## Ube2e3 (E2 ubiquitin-conjugating enzyme) in Rattus norvegicus

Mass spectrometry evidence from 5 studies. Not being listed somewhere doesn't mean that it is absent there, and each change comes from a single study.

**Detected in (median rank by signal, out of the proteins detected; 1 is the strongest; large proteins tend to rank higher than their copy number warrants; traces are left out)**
glomerulus | no. 2400 of 6200 (1 study)
kidney | no. 3000 of 7600 (2 studies, 2300 to 3700)
R28 cells | no. 2300 of 4200 (1 study)
kidney tubules | no. 3100 of 5900 (1 study)
INS-1E cells | no. 6600 of 10000 (1 study)

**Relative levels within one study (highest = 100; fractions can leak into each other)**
fractions of INS-1E cells: cytoplasm 100, whole 14, membranes 2

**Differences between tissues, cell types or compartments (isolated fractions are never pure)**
cytoplasm vs total lysate [Rattus norvegicus INS-1E cells]: 4.9× higher (n=3)